Polar metabolites detected in left ventricular myocardium of female human donor hearts (negative-mode panel)

Left ventricular muscle from histologically normal human donor hearts, procured but not used for transplantation, was snap-frozen, powdered and extracted. The extract was measured with a targeted LC-MS/MS panel based on authentic standards in negative ionisation mode, which covers energy-rich phosphates, glycolytic and Krebs cycle intermediates and organic acids.

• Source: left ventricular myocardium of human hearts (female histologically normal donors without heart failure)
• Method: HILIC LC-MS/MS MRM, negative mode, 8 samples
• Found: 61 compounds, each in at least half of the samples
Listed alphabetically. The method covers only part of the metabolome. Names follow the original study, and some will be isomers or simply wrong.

• 2-Hydroxy-2-methylbutyric acid
• 2-Hydroxyglutaric acid
• 2-Methylacetoacetic acid
• 3-Methyl-2-oxobutanoic acid
• 3-Methyl-4-hydroxyphenylglycine
• 3-Phosphoglyceric acid
• 4-Aminobenzoic acid
• 4-Hydroxyphenylacetic acid
• 5-Hydroxyindoleacetic acid
• Acetoacetic acid
• Acetyl-CoA
• ADP
• Argininosuccinic acid
• ATP
• Biotin
• cAMP
• Cholesterol sulfate
• Citraconic acid
• Deoxycholic acid
• Deoxyribose 5-phosphate
• Erythrose 4-phosphate
• Fructose 1,6-bisphosphate
• Fructose 6-phosphate
• Glucose
• Glucose 6-phosphate
• Glutathione disulfide
• Glyceraldehyde
• Guanidoacetic acid
• Homocysteic acid
• Hydroxyisocaproic acid
• Hypoxanthine
• Inosine
• Isocitric acid
• Kynurenic acid
• Kynurenine
• Lactic acid
• Malonic acid
• Malonyl-CoA
• Mevalonic acid
• N-Acetylalanine
• N-Carbamoylaspartic acid
• Nicotinamide
• Oxaloacetic acid
• Phenyllactic acid
• Phenylpyruvic acid
• Pyroglutamic acid
• Pyruvic acid
• Riboflavin 5'-phosphate
• S-Adenosylhomocysteine
• Succinic acid
• Taurine
• Taurodeoxycholic acid
• Thiamine pyrophosphate
• Thymidine
• UDP
• Uracil
• Ureidopropionic acid
• Uridine
• Xanthine
• Xanthosine
• Xanthurenic acid

The panel covers glycolytic intermediates, adenine nucleotides, coenzyme A esters and cofactors such as riboflavin 5'-phosphate and thiamine pyrophosphate. Bile acids such as deoxycholic and taurodeoxycholic acid are probably carried in with blood in the tissue.